LOC100800213, Pre-mRNA-processing factor 19, Glycine max

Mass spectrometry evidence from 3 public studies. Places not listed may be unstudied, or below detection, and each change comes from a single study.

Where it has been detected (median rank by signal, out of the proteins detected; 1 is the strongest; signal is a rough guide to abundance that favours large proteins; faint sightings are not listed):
- radicle: rank 740 of 3100 (1 study)
- root: rank 2800 of 5500 (1 study)
- leaf: rank 4600 of 7200 (1 study)